yagU (Inner membrane protein YagU) in Escherichia coli

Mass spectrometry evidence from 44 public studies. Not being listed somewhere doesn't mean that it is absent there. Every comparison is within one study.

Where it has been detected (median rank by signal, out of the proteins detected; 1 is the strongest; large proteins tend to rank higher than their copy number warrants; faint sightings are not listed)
• biofilm [#490 of 2400 (1 study)]
• cultured cells (Escherichia coli with Escherichia virus T7) [#870 of 2700 (1 study)]
• cultured cells [#730 of 1900 (34 studies, middle half 570 to 1000)]
• cultured cells (Escherichia coli with Piromyces finnis) [#880 of 1600 (1 study)]
• cultured cells (Escherichia coli with Eggerthella lenta) [#900 of 1300 (1 study)]
• cultured cells (Escherichia coli with Escherichia phage hildybeyeler) [#1200 of 2400 (1 study)]

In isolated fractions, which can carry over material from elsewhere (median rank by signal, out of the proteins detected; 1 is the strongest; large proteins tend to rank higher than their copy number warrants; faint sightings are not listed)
• cultured cells, membranes [#89 of 1300 (1 study)]
• cultured cells, insoluble fraction [#280 of 2000 (2 studies, 260 to 310)]
• cultured cells, protein aggregates [#540 of 2400 (1 study)]
• cultured cells, soluble fraction [#580 of 2100 (1 study)]

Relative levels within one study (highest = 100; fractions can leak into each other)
• fractions of cultured cells: Tris/Triton X-100-soluble fraction 100, Tris/SDS-soluble fraction 17

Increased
• L31 deletion vs wild type, in Escherichia coli K-12 MG1655 cells: 2.1x (n=3)
• pta mutant vs wild type, in Escherichia coli cells: 1.8x (n=3)
• dnaKJ deletion vs wild type, in Escherichia coli MG1655 cells grown in LB: 3.4x (n=2)
• dnaKJ and lon deletion vs wild type, in Escherichia coli MG1655 cells grown in LB: 4.4x (n=2)
• CP4-57 prophage deletion vs wild type, both with pMW118 vector, in Escherichia coli BW25113 cultures carrying the pMW118 vector: 1.6x (n=3)
• ssrA deletion vs wild type, both with pMW118 vector, in Escherichia coli BW25113 cultures carrying the pMW118 vector: 1.7x (n=3)
• CP4-57 prophage deletion vs wild type, mid-log in LB, in Escherichia coli MG1655 cultures: 1.8x (n=3)
• ssrA deletion vs wild type, mid-log in LB, in Escherichia coli MG1655 cultures: 1.6x (n=3)
• mnmA deletion vs wild type, in Escherichia coli BW25113 cells grown anaerobically in LB with nitrate: 2.2x (n=3)
• evolved K4Me1 vs K4e parental strain, during mevalonate production, in engineered formatotrophic Escherichia coli K4 strains carrying the mevalonate pathway plasmid: 1.8x (n=4)

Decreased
• editing-deficient IleRS vs wild-type IleRS, both with clpB deletion and norvaline added, in Escherichia coli K-12 cells: 1.5x (n=4)
• norvaline added vs no addition, editing-deficient IleRS with clpB deletion, in Escherichia coli K-12 cells: 1.6x (n=4)
• norvaline added vs no addition, editing-deficient IleRS, in Escherichia coli K-12 cells: 1.8x (n=4)
• human serum vs RPMI medium, 2 h, in Escherichia coli clinical strain MS14387 cells: 4.6x (n=6)
• aerobic vs anaerobic growth, wild type, in uropathogenic Escherichia coli CFT073 cells grown in MOPS glucose minimal medium: 2.6x (n=3)
• nitroxoline-resistant mutant M10 vs wild type, in Escherichia coli ATCC 25922 grown to early stationary phase in Mueller-Hinton broth: 2.6x (n=4)
• cystobactamid-resistant mutant vs wild type, in Escherichia coli clinical isolate 1 cultured to early stationary phase: 1.7x (n=4)
• cystobactamid-resistant mutant vs wild type, in Escherichia coli clinical isolate 2 cultured to early stationary phase: 3x (n=4)
• corramycin (0.125x MIC) vs DMSO, in Escherichia coli ATCC 25922 cells grown in LB to early stationary phase: 1.6x (n=4)
• tolC ybjP double deletion vs wild type, exponential phase, in Escherichia coli BW25113 cells grown in Mueller Hinton broth, exponential phase: 2.8x (n=3)
• tolC ybjP double deletion vs wild type, stationary phase, in Escherichia coli BW25113 cells grown in Mueller Hinton broth, stationary phase: 2x (n=3)
• Resc4 expression vs natural metC expression, in soluble fraction of E. coli delta metC cells grown in minimal medium to stationary phase: 4.6x (n=3)

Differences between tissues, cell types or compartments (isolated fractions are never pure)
• Tris/Triton X-100-soluble fraction vs Tris-soluble fraction, in Escherichia coli K-12 MG1655 cells grown in LB to early stationary phase: quantified only in Triton-soluble (n=3)